Uncharacterized protein (PF3D7_0817800) in Plasmodium falciparum

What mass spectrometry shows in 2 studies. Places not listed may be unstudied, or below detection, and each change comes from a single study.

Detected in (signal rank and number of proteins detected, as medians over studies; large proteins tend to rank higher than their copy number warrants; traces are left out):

  cultured cells; no. 1300 of 4200 (1 study)

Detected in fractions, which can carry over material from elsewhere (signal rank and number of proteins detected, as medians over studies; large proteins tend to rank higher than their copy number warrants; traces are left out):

  gametocytes, 35-45% sucrose fraction; no. 100 of 1700 (1 study)
  gametocytes, 45-60% sucrose fraction; no. 150 of 1700 (1 study)
  gametocytes, 25-35% sucrose fraction; no. 320 of 1600 (1 study)

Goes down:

  GD1 knockout vs wild type, day 5 — Plasmodium falciparum gametocytes in cultured human red blood cells — 2-fold (n=5)